== Fecal small molecules in Swiss Webster mice colonized with a six-member gut bacterial community compared with germ-free mice ==

Germ-free adult male Swiss Webster mice were either left germ-free or colonized for four weeks with a defined community of six gut bacteria. The community was Clostridium sporogenes, Bacteroides thetaiotaomicron, Collinsella aerofaciens, Eubacterium rectale, Parabacteroides distasonis and Edwardsiella tarda, and all mice ate standard chow. Fecal metabolites were measured by hydrophilic interaction chromatography with positive-mode mass spectrometry against authentic standards. Comparing colonized with germ-free feces shows which compounds depend on the bacteria.

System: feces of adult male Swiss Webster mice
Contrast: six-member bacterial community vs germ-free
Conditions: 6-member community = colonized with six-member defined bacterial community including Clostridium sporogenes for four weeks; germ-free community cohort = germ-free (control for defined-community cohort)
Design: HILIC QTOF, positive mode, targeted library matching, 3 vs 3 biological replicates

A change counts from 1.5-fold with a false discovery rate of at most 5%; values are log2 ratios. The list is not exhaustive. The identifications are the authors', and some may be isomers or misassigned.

Of 71 compounds tested, 14 were higher and 14 lower in “6-member community” than in “germ-free community cohort”.

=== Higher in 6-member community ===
{"Metabolite": "Cadaverine", "Log2 fold change": "+8.3", "Same direction in": "3/3", "q": "2e-07"}
{"Metabolite": "Putrescine", "Log2 fold change": "+4.8", "Same direction in": "3/3", "q": 0.0003}
{"Metabolite": "Ursocholic acid", "Log2 fold change": "+4.7", "Same direction in": "3/3", "q": "9e-05"}
{"Metabolite": "N-Methyl-aspartic acid", "Log2 fold change": "+4.5", "Same direction in": "3/3", "q": "9e-05"}
{"Metabolite": "Citrulline", "Log2 fold change": "+3.1", "Same direction in": "3/3", "q": 0.0002}
{"Metabolite": "Adenine", "Log2 fold change": "+2.7", "Same direction in": "3/3", "q": 0.0004}
{"Metabolite": "N-Acetylputrescine", "Log2 fold change": "+2.1", "Same direction in": "3/3", "q": 0.001}
{"Metabolite": "Histamine", "Log2 fold change": "+2.1", "Same direction in": "3/3", "q": 0.005}
{"Metabolite": "Taurine", "Log2 fold change": "+2.1", "Same direction in": "3/3", "q": 0.007}
{"Metabolite": "Glutamic acid", "Log2 fold change": "+1.8", "Same direction in": "3/3", "q": 0.003}
{"Metabolite": "Lithocholic acid", "Log2 fold change": "+1.4", "Same direction in": "3/3", "q": 0.004}
{"Metabolite": "Creatinine", "Log2 fold change": "+1.2", "Same direction in": "3/3", "q": 0.01}
{"Metabolite": "Tauroursodeoxycholic acid", "Log2 fold change": "+1.2", "Same direction in": "3/3", "q": 0.02}
{"Metabolite": "3,5-Dimethoxyphenol", "Log2 fold change": "+0.9", "Same direction in": "3/3", "q": 0.03}

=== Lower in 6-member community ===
{"Compound": "Raffinose", "Log2 fold change": -7.3, "Same direction in": "3/3", "q": "1e-06"}
{"Compound": "Corticosterone or Reichstein's substance S", "Log2 fold change": -5.4, "Same direction in": "3/3", "q": 0.0001}
{"Compound": "Aspartyl-phenylalanine", "Log2 fold change": -4.8, "Same direction in": "3/3", "q": "4e-05"}
{"Compound": "Acetylcarnitine", "Log2 fold change": -3.8, "Same direction in": "3/3", "q": 0.004}
{"Compound": "Glucosamine", "Log2 fold change": -3.5, "Same direction in": "3/3", "q": 0.0002}
{"Compound": "Asparagine", "Log2 fold change": -3.0, "Same direction in": "3/3", "q": 0.0002}
{"Compound": "5-Methylcytosine", "Log2 fold change": -2.8, "Same direction in": "3/3", "q": 0.005}
{"Compound": "Methylnicotinic acid", "Log2 fold change": -2.4, "Same direction in": "3/3", "q": 0.01}
{"Compound": "Threonine", "Log2 fold change": -2.2, "Same direction in": "3/3", "q": 0.0005}
{"Compound": "Deoxycytidine", "Log2 fold change": -2.0, "Same direction in": "3/3", "q": 0.01}
{"Compound": "1-Aminocyclopropane-1-carboxylic acid", "Log2 fold change": -2.0, "Same direction in": "3/3", "q": 0.001}
{"Compound": "5-Methoxyindole-3-acetic acid", "Log2 fold change": -1.5, "Same direction in": "3/3", "q": 0.007}
{"Compound": "Cytosine", "Log2 fold change": -1.4, "Same direction in": "3/3", "q": 0.05}
{"Compound": "Glutamine", "Log2 fold change": -0.8, "Same direction in": "3/3", "q": 0.04}

The largest increases are the polyamines cadaverine and putrescine, which bacteria make by decarboxylating lysine and ornithine. The secondary bile acids ursocholic acid and lithocholic acid, which need bacterial bile acid transformation, also rise. Raffinose, a dietary oligosaccharide that host enzymes cannot digest, falls steeply, in line with bacterial fermentation.